# HexCer with a 26:1 acyl chain

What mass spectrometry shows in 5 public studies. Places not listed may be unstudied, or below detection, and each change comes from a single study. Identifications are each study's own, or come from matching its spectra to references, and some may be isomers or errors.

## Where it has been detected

- MCF-7 cells (Homo sapiens)  1 study
- T-47D cells (Homo sapiens)  1 study
- A549 cells (Homo sapiens)  1 study
- cerebral cortex (Mus musculus)  1 study
- skeletal muscle (Mus musculus)  1 study
- bone marrow-derived macrophages (Mus musculus)  1 study
- entorhinal cortex (Mus musculus)  1 study
- primary visual cortex (Mus musculus)  1 study

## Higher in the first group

- TLR2 ligand (48 h) vs untreated, in bone marrow-derived macrophages from male C57BL/6J mice: 3.3× (n=4)
- TLR7 ligand (48 h) vs untreated, in bone marrow-derived macrophages from male C57BL/6J mice: 5.3× (n=4)
- TLR9 ligand (48 h) vs untreated, in bone marrow-derived macrophages from male C57BL/6J mice: 9× (n=4)
- TLR2 ligand (48 h) vs no ligand, both preloaded with acetylated LDL, in bone marrow-derived macrophages from male C57BL/6J mice: 1.5× (n=4); this study has 2 more such comparisons
- TLR2 ligand (24 h) vs untreated, in bone marrow-derived macrophages differentiated in culture from C57BL/6J mice: 3.2× (n=4)
- TLR7 ligand (24 h) vs untreated, in bone marrow-derived macrophages differentiated in culture from C57BL/6J mice: 4.8× (n=4)
- TLR9 ligand (24 h) vs untreated, in bone marrow-derived macrophages differentiated in culture from C57BL/6J mice: 4.1× (n=4)
- TLR2 ligand (48 h) vs untreated, in bone marrow-derived macrophages differentiated in culture from C57BL/6J mice: 3.7× (n=4); this study has 2 more such comparisons
- TLR2 ligand (48 h) vs untreated, wild type, in bone marrow-derived macrophages from C57BL/6J mice: 3.7× (n=4)
- TLR4 ligand (48 h) vs untreated, wild type, in bone marrow-derived macrophages from C57BL/6J mice: 1.9× (n=4)
- TLR2 ligand (48 h) vs untreated, in bone marrow-derived macrophages from C57BL/6J mice: 4.1× (n=4)
- TLR4 ligand (48 h) vs untreated, in bone marrow-derived macrophages from C57BL/6J mice: 1.8× (n=4)
- TLR7 ligand (48 h) vs untreated, in bone marrow-derived macrophages from C57BL/6J mice: 5.2× (n=4)
- TLR9 ligand (48 h) vs untreated, in bone marrow-derived macrophages from C57BL/6J mice: 4.3× (n=4)
- TLR4 ligand (48 h) vs untreated, in MyD88 knockout, in bone marrow-derived macrophages from C57BL/6J mice: 2.1× (n=4)
- interferon-gamma vs untreated, in bone marrow-derived macrophages from C57BL/6J mice, wild-type: 1.7× (n=4)
- TLR4 ligand vs untreated, in bone marrow-derived macrophages from C57BL/6J mice, wild-type: 2.1× (n=4)
- TLR4 ligand plus interferon-gamma vs untreated, in bone marrow-derived macrophages from C57BL/6J mice, wild-type: 1.6× (n=4)
- interferon-gamma vs untreated, in IFNAR knockout cells, in bone marrow-derived macrophages from C57BL/6J mice, IFNAR knockout: 1.7× (n=4)
- TLR4 ligand vs untreated, in IFNAR knockout cells, in bone marrow-derived macrophages from C57BL/6J mice, IFNAR knockout: 2.1× (n=4)

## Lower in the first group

- doxycycline vs no doxycycline, NRF2 Neh4,5 mutant construct, in human A549 lung cancer cells with doxycycline-inducible NRF2 shRNA and rescue construct: 1.6× (n=4)
- NRF2 Neh4,5 mutant vs luciferase construct, both with doxycycline, in human A549 lung cancer cells with doxycycline-inducible NRF2 shRNA and rescue construct: 1.9× (n=4)
- TLR4 ligand (48 h) vs no ligand, both preloaded with acetylated LDL, in bone marrow-derived macrophages from male C57BL/6J mice: 1.7× (n=4)
- giredestrant (1 nM, 7 days) vs DMSO, in human MCF-7 breast cancer cells: 2.7× (n=4)
- giredestrant plus palbociclib (7 days) vs DMSO, in human MCF-7 breast cancer cells: 2.4× (n=4)